# Proteome of small extracellular vesicles released by mouse 4T1 breast cancer cells (rows 1–269 of 539)

Small extracellular vesicles (under about 100–200 nm, including exosomes) were isolated from the culture medium of mouse 4T1 triple-negative breast cancer cells expressing the PalmGRET vesicle reporter. They were analysed by label-free mass spectrometry. Small vesicles usually carry tetraspanins and parts of the ESCRT machinery that forms them inside endosomes.

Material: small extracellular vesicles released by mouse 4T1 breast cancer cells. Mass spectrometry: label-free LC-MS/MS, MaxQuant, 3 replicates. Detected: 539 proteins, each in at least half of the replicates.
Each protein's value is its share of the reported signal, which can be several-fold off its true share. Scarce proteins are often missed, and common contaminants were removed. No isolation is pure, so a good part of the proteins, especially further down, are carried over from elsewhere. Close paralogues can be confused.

1. H4c1 – Histone H4 | 82000 ppm
2. Actg1 – Actin, cytoplasmic 2 | 77000 ppm
3. Hist1h2ap/Hist1h2ao/Hist1h2an/… – Histone H2A type 1-P | 54000 ppm
4. Anxa2 – Annexin A2 | 49000 ppm
5. H2bc4/H2bc18/H2bc9/… – Histone H2B type 1-C/E/G | 47000 ppm
6. H3-3a/H3c2/H3c1/… – Histone H3.3 | 35000 ppm
7. Anxa5 – Annexin A5 | 30000 ppm
8. Itga3 – Integrin alpha-3 | 27000 ppm
9. Mfge8 – Lactadherin | 25000 ppm
10. Fn1 – Fibronectin | 24000 ppm
11. Itgb1 – Integrin beta-1 | 23000 ppm
12. Anxa1 – Annexin A1 | 20000 ppm
13. Anxa6 – Annexin A6 | 18000 ppm
14. Hspa8 – Heat shock cognate 71 kDa protein | 16000 ppm
15. Eef1a1 – Elongation factor 1-alpha 1 | 14000 ppm
16. Pdcd6ip – Programmed cell death 6-interacting protein | 13000 ppm
17. Msn – Moesin | 13000 ppm
18. Atp1a1 – Sodium/potassium-transporting ATPase subunit alpha-1 | 12000 ppm
19. Ptgfrn – Prostaglandin F2 receptor negative regulator | 11000 ppm
20. Pkm – Pyruvate kinase PKM | 11000 ppm
21. Eno1 – Alpha-enolase | 9800 ppm
22. Tuba1b – Tubulin alpha-1B chain | 9700 ppm
23. Gapdh – Glyceraldehyde-3-phosphate dehydrogenase | 8700 ppm
24. Hsp90ab1 – Heat shock protein HSP 90-beta | 8500 ppm
25. H1-4 – Histone H1.4 | 8400 ppm
26. Gnai2 – Guanine nucleotide-binding protein G(i) subunit alpha-2 | 8100 ppm
27. Tubb4b/Tubb4a – Tubulin beta-4B chain | 7600 ppm
28. Gnb2 – Guanine nucleotide-binding protein G(I)/G(S)/G(T) subunit beta-2 | 7500 ppm
29. Ehd1 – EH domain-containing protein 1 | 6200 ppm
30. Anxa11 – Annexin A11 | 5900 ppm
31. Rps27a/Uba52/Ubb/… – Ubiquitin-ribosomal protein eS31 fusion protein | 5800 ppm
32. Cd9 – CD9 antigen | 5400 ppm
33. Sdcbp – Syntenin-1 | 5200 ppm
34. Ywhaz – 14-3-3 protein zeta/delta | 4700 ppm
35. Myof – Myoferlin | 4700 ppm
36. Anxa3 – Annexin A3 | 4600 ppm
37. Slc3a2 – Amino acid transporter heavy chain SLC3A2 | 4600 ppm
38. Ldha – L-lactate dehydrogenase A chain | 4500 ppm
39. Ppia – Peptidyl-prolyl cis-trans isomerase A | 4500 ppm
40. Anxa4 – Annexin A4 | 4200 ppm
41. Ctnna1 – Catenin alpha-1 | 4000 ppm
42. Eef2 – Elongation factor 2 | 3800 ppm
43. Igsf8 – Immunoglobulin superfamily member 8 | 3800 ppm
44. Myo1c – Unconventional myosin-Ic | 3700 ppm
45. Cltc – Clathrin heavy chain 1 | 3500 ppm
46. Aldoa – Fructose-bisphosphate aldolase A | 3500 ppm
47. Bsg – Basigin | 3300 ppm
48. H1-3 – Histone H1.3 | 3100 ppm
49. Vcp – Transitional endoplasmic reticulum ATPase | 3100 ppm
50. Ctnnb1 – Catenin beta-1 | 2900 ppm
51. Cfl1 – Cofilin-1 | 2900 ppm
52. Ehd4 – EH domain-containing protein 4 | 2900 ppm
53. Anxa7 – Annexin A7 | 2900 ppm
54. Rps8 – Small ribosomal subunit protein eS8 | 2700 ppm
55. Slc16a1 – Monocarboxylate transporter 1 | 2700 ppm
56. Fasn – Fatty acid synthase | 2700 ppm
57. H2ac20/Hist2h2aa1 – Histone H2A type 2-C | 2700 ppm
58. Gnb1 – Guanine nucleotide-binding protein G(I)/G(S)/G(T) subunit beta-1 | 2600 ppm
59. H1-5 – Histone H1.5 | 2600 ppm
60. Clic1 – Chloride intracellular channel protein 1 | 2500 ppm
61. Pgk1 – Phosphoglycerate kinase 1 | 2500 ppm
62. Itgb4 – Integrin beta-4 | 2400 ppm
63. Itgb6 – Integrin beta-6 | 2400 ppm
64. Lgals1 – Galectin-1 | 2300 ppm
65. Ran – GTP-binding nuclear protein Ran | 2300 ppm
66. Rps2 – Small ribosomal subunit protein uS5 | 2200 ppm
67. Nt5e – 5'-nucleotidase | 2200 ppm
68. Actn4 – Alpha-actinin-4 | 2200 ppm
69. Iqgap1 – Ras GTPase-activating-like protein IQGAP1 | 2200 ppm
70. Tubb5 – Tubulin beta-5 chain | 2100 ppm
71. Itga6 – Integrin alpha-6 | 2100 ppm
72. Rpl4 – Large ribosomal subunit protein uL4 | 2000 ppm
73. Flna – Filamin-A | 2000 ppm
74. Hsp90aa1 – Heat shock protein HSP 90-alpha | 2000 ppm
75. Rap1b – Ras-related protein Rap-1b | 1900 ppm
76. Tfrc – Transferrin receptor protein 1 | 1900 ppm
77. Rac1/Rac2 – Ras-related C3 botulinum toxin substrate 1 | 1800 ppm
78. Gcn1 – Stalled ribosome sensor GCN1 | 1800 ppm
79. Gnas – Guanine nucleotide-binding protein G(s) subunit alpha isoforms XLas | 1800 ppm
80. Rpl7a – Large ribosomal subunit protein eL8 | 1800 ppm
81. Fv4 – Retrovirus-related Env polyprotein from Fv-4 locus | 1700 ppm
82. H1-2 – Histone H1.2 | 1700 ppm
83. Itga2 – Integrin alpha-2 | 1600 ppm
84. Eif4a1 – Eukaryotic initiation factor 4A-I | 1600 ppm
85. Epha2 – Ephrin type-A receptor 2 | 1600 ppm
86. Rpl18 – Large ribosomal subunit protein eL18 | 1600 ppm
87. Eef1g – Elongation factor 1-gamma | 1600 ppm
88. Gpc1 – Glypican-1 | 1600 ppm
89. Pgam1 – Phosphoglycerate mutase 1 | 1500 ppm
90. Rps9 – Small ribosomal subunit protein uS4 | 1500 ppm
91. Arrdc1 – Arrestin domain-containing protein 1 | 1500 ppm
92. Cdc42 – Cell division control protein 42 homolog | 1500 ppm
93. Tpi1 – Triosephosphate isomerase | 1400 ppm
94. Rack1 – Small ribosomal subunit protein RACK1 | 1400 ppm
95. Ctnnd1 – Catenin delta-1 | 1400 ppm
96. Slc2a1 – Solute carrier family 2, facilitated glucose transporter member 1 | 1400 ppm
97. Phgdh – D-3-phosphoglycerate dehydrogenase | 1400 ppm
98. Rpl7 – Large ribosomal subunit protein uL30 | 1300 ppm
99. Cd63 – CD63 antigen | 1300 ppm
100. Acsl4 – Long-chain-fatty-acid--CoA ligase 4 | 1300 ppm
101. Slc1a5 – Neutral amino acid transporter B(0) | 1300 ppm
102. Nme2 – Nucleoside diphosphate kinase B | 1300 ppm
103. Plxnb2 – Plexin-B2 | 1300 ppm
104. Cct3 – T-complex protein 1 subunit gamma | 1300 ppm
105. Plscr1 – Phospholipid scramblase 1 | 1300 ppm
106. Ywhae – 14-3-3 protein epsilon | 1200 ppm
107. Ehd2 – EH domain-containing protein 2 | 1200 ppm
108. Hspa5 – Endoplasmic reticulum chaperone BiP | 1200 ppm
109. Cd44 – CD44 antigen | 1200 ppm
110. Gpa33 – Cell surface A33 antigen | 1200 ppm
111. Plscr3 – Phospholipid scramblase 3 | 1200 ppm
112. Rps3 – Small ribosomal subunit protein uS3 | 1200 ppm
113. Rpl5 – Large ribosomal subunit protein uL18 | 1100 ppm
114. H1-0 – Histone H1.0 | 1100 ppm
115. Rhoa – Transforming protein RhoA | 1100 ppm
116. Ezr – Ezrin | 1100 ppm
117. Rpsa – Small ribosomal subunit protein uS2 | 1100 ppm
118. Rps4x – Small ribosomal subunit protein eS4 | 1100 ppm
119. Farp1 – FERM, ARHGEF and pleckstrin domain-containing protein 1 | 1100 ppm
120. Cd81 – CD81 antigen | 1100 ppm
121. Actn1 – Alpha-actinin-1 | 1000 ppm
122. Ruvbl2 – RuvB-like 2 | 1000 ppm
123. Slc44a2 – Choline transporter-like protein 2 | 1000 ppm
124. Ifitm3 – Interferon-induced transmembrane protein 3 | 1000 ppm
125. Gnai3 – Guanine nucleotide-binding protein G(i) subunit alpha-3 | 990 ppm
126. Tln1 – Talin-1 | 970 ppm
127. Myadm – Myeloid-associated differentiation marker | 940 ppm
128. Rps3a – Small ribosomal subunit protein eS1 | 930 ppm
129. Rpl3 – Large ribosomal subunit protein uL3 | 930 ppm
130. Rab1a – Ras-related protein Rab-1A | 920 ppm
131. Cldn4 – Claudin-4 | 920 ppm
132. Vat1 – Synaptic vesicle membrane protein VAT-1 homolog | 900 ppm
133. Tmprss11e – Transmembrane protease serine 11E | 900 ppm
134. S100a11 – Protein S100-A11 | 880 ppm
135. Htra1 – Serine protease HTRA1 | 880 ppm
136. Prdx1 – Peroxiredoxin-1 | 880 ppm
137. Arf3/Arf1/Arf2 – ADP-ribosylation factor 3 | 870 ppm
138. Atp1b3 – Sodium/potassium-transporting ATPase subunit beta-3 | 870 ppm
139. Slc29a1 – Equilibrative nucleoside transporter 1 | 860 ppm
140. Wdr1 – WD repeat-containing protein 1 | 860 ppm
141. Cyfip1 – Cytoplasmic FMR1-interacting protein 1 | 850 ppm
142. S100a10 – Protein S100-A10 | 850 ppm
143. Rab11b/Rab11a – Ras-related protein Rab-11B | 850 ppm
144. Myh9 – Myosin-9 | 840 ppm
145. Rab7a – Ras-related protein Rab-7a | 840 ppm
146. Ywhah – 14-3-3 protein eta | 840 ppm
147. Rps11 – Small ribosomal subunit protein uS17 | 830 ppm
148. Atp2b1 – Plasma membrane calcium-transporting ATPase 1 | 820 ppm
149. Ywhag – 14-3-3 protein gamma | 820 ppm
150. Rpl14 – Large ribosomal subunit protein eL14 | 810 ppm
151. Ano6 – Anoctamin-6 | 800 ppm
152. Vars1 – Valine--tRNA ligase | 790 ppm
153. Rpl6 – Large ribosomal subunit protein eL6 | 770 ppm
154. Dync1h1 – Cytoplasmic dynein 1 heavy chain 1 | 760 ppm
155. Arhgdia – Rho GDP-dissociation inhibitor 1 | 730 ppm
156. Tcp1 – T-complex protein 1 subunit alpha | 730 ppm
157. Rps16 – Small ribosomal subunit protein uS9 | 730 ppm
158. Rpl18a – Large ribosomal subunit protein eL20 | 720 ppm
159. Cct2 – T-complex protein 1 subunit beta | 720 ppm
160. Epcam – Epithelial cell adhesion molecule | 710 ppm
161. Rpl13 – Large ribosomal subunit protein eL13 | 710 ppm
162. Cldn3 – Claudin-3 | 700 ppm
163. Gja1 – Gap junction alpha-1 protein | 700 ppm
164. Fscn1 – Fascin | 690 ppm
165. Cpne3 – Copine-3 | 680 ppm
166. Mtap – S-methyl-5'-thioadenosine phosphorylase | 680 ppm
167. Pfn1 – Profilin-1 | 660 ppm
168. Aprt – Adenine phosphoribosyltransferase | 650 ppm
169. Rab6b/Rab6a – Ras-related protein Rab-6B | 640 ppm
170. Cct8 – T-complex protein 1 subunit theta | 640 ppm
171. Atic – Bifunctional purine biosynthesis protein ATIC | 620 ppm
172. Rab5c – Ras-related protein Rab-5C | 620 ppm
173. S100a6 – Protein S100-A6 | 610 ppm
174. Rab10 – Ras-related protein Rab-10 | 600 ppm
175. Adam10 – Disintegrin and metalloproteinase domain-containing protein 10 | 580 ppm
176. H2az2/H2az1 – Histone H2A.V | 570 ppm
177. Cct7 – T-complex protein 1 subunit eta | 570 ppm
178. Rps18 – Small ribosomal subunit protein uS13 | 570 ppm
179. H2-D1 – H-2 class I histocompatibility antigen, D-D alpha chain | 570 ppm
180. Lamp1 – Lysosome-associated membrane glycoprotein 1 | 570 ppm
181. Ralb – Ras-related protein Ral-B | 560 ppm
182. Myo1b – Unconventional myosin-Ib | 560 ppm
183. Tm4sf1 – Transmembrane 4 L6 family member 1 | 550 ppm
184. Rpl13a – Large ribosomal subunit protein uL13 | 550 ppm
185. Rpl15 – Large ribosomal subunit protein eL15 | 550 ppm
186. Rtn4 – Reticulon-4 | 540 ppm
187. Cct4 – T-complex protein 1 subunit delta | 540 ppm
188. Tsg101 – Tumor susceptibility gene 101 protein | 540 ppm
189. Rps13 – Small ribosomal subunit protein uS15 | 530 ppm
190. Rras2 – Ras-related protein R-Ras2 | 530 ppm
191. Rab2a/Rab2b – Ras-related protein Rab-2A | 520 ppm
192. Rps6 – Small ribosomal subunit protein eS6 | 520 ppm
193. Uba1 – Ubiquitin-like modifier-activating enzyme 1 | 510 ppm
194. Rpl27a – Large ribosomal subunit protein uL15 | 500 ppm
195. Ptk7 – Inactive tyrosine-protein kinase 7 | 500 ppm
196. Slc5a3 – Sodium/myo-inositol cotransporter | 490 ppm
197. Src – Proto-oncogene tyrosine-protein kinase Src | 490 ppm
198. Lsr – Lipolysis-stimulated lipoprotein receptor | 480 ppm
199. Arpc4 – Actin-related protein 2/3 complex subunit 4 | 480 ppm
200. Gdi2 – Rab GDP dissociation inhibitor beta | 470 ppm
201. Arpc1b – Actin-related protein 2/3 complex subunit 1B | 470 ppm
202. Ppp1ca – Serine/threonine-protein phosphatase PP1-alpha catalytic subunit | 470 ppm
203. Rpl10/Rpl10l – Large ribosomal subunit protein uL16 | 460 ppm
204. Smpdl3b – Acid sphingomyelinase-like phosphodiesterase 3b | 450 ppm
205. Ndrg1 – Protein NDRG1 | 450 ppm
206. Cd151 – CD151 antigen | 440 ppm
207. Cp – Ceruloplasmin | 440 ppm
208. Actr3 – Actin-related protein 3 | 440 ppm
209. Dstn – Destrin | 430 ppm
210. Fah – Fumarylacetoacetase | 430 ppm
211. Ywhaq – 14-3-3 protein theta | 430 ppm
212. Cdk1 – Cyclin-dependent kinase 1 | 420 ppm
213. Nras – GTPase NRas | 410 ppm
214. Stom – Stomatin | 410 ppm
215. Krt18 – Keratin, type I cytoskeletal 18 | 400 ppm
216. Tuba1c/Tuba8 – Tubulin alpha-1C chain | 400 ppm
217. Cd47 – Leukocyte surface antigen CD47 | 400 ppm
218. Rpl27 – Large ribosomal subunit protein eL27 | 400 ppm
219. Basp1 – Brain acid soluble protein 1 | 400 ppm
220. Cct6a – T-complex protein 1 subunit zeta | 400 ppm
221. Pabpc1 – Polyadenylate-binding protein 1 | 390 ppm
222. Marcks – Myristoylated alanine-rich C-kinase substrate | 390 ppm
223. Cct5 – T-complex protein 1 subunit epsilon | 380 ppm
224. Plp2 – Proteolipid protein 2 | 370 ppm
225. Fdps – Farnesyl pyrophosphate synthase | 370 ppm
226. Cd82 – CD82 antigen | 370 ppm
227. Kpnb1 – Importin subunit beta-1 | 370 ppm
228. Hspg2 – Basement membrane-specific heparan sulfate proteoglycan core protein | 360 ppm
229. S100a4 – Protein S100-A4 | 360 ppm
230. Slc44a1 – Choline transporter-like protein 1 | 350 ppm
231. Capg – Macrophage-capping protein | 340 ppm
232. Rps24 – Small ribosomal subunit protein eS24 | 340 ppm
233. Gna11 – Guanine nucleotide-binding protein subunit alpha-11 | 340 ppm
234. Rpl8 – Large ribosomal subunit protein uL2 | 340 ppm
235. Prdx2 – Peroxiredoxin-2 | 330 ppm
236. Pls3 – Plastin-3 | 330 ppm
237. Ankh – Mineralization regulator ANKH | 320 ppm
238. Gprc5a – Retinoic acid-induced protein 3 | 320 ppm
239. Rab21 – Ras-related protein Rab-21 | 320 ppm
240. Rab8a/Rab13 – Ras-related protein Rab-8A | 310 ppm
241. Dock9 – Dedicator of cytokinesis protein 9 | 310 ppm
242. Adgrl2 – Adhesion G protein-coupled receptor L2 | 310 ppm
243. Tkt – Transketolase | 310 ppm
244. Gstp1/Gstp2 – Glutathione S-transferase P 1 | 310 ppm
245. Slc7a5 – Large neutral amino acids transporter small subunit 1 | 310 ppm
246. Cap1 – Adenylyl cyclase-associated protein 1 | 310 ppm
247. Epb41l2 – Band 4.1-like protein 2 | 300 ppm
248. Esd – S-formylglutathione hydrolase | 300 ppm
249. Jup – Junction plakoglobin | 300 ppm
250. Cpne1 – Copine-1 | 300 ppm
251. Niban2 – Protein Niban 2 | 300 ppm
252. Vcl – Vinculin | 300 ppm
253. Prdx4 – Peroxiredoxin-4 | 290 ppm
254. Pcbp1 – Poly(rC)-binding protein 1 | 290 ppm
255. Rps26 – Small ribosomal subunit protein eS26 | 280 ppm
256. Arf6 – ADP-ribosylation factor 6 | 280 ppm
257. Lgals3 – Galectin-3 | 280 ppm
258. Pfkl – ATP-dependent 6-phosphofructokinase, liver type | 280 ppm
259. Rps5 – Small ribosomal subunit protein uS7 | 280 ppm
260. Ahcy – Adenosylhomocysteinase | 280 ppm
261. Rpl21 – Large ribosomal subunit protein eL21 | 270 ppm
262. Coro1c – Coronin-1C | 270 ppm
263. Rab14 – Ras-related protein Rab-14 | 260 ppm
264. Dpysl2 – Dihydropyrimidinase-related protein 2 | 260 ppm
265. Ncstn – Nicastrin | 260 ppm
266. Rasa3 – Ras GTPase-activating protein 3 | 260 ppm
267. Rhog – Rho-related GTP-binding protein RhoG | 250 ppm
268. Nckap1 – Nck-associated protein 1 | 250 ppm
269. Itgav – Integrin alpha-V | 250 ppm

Typical small-vesicle markers are present, including CD9, syntenin-1, ALIX (PDCD6IP), PTGFRN and IGSF8, with annexins and integrins alpha-3 and beta-1. Core histones sit at the very top, with linker histones further down. Chromatin and histones often co-sediment with small-vesicle preparations, so part of this signal may come from non-vesicular material rather than vesicle cargo.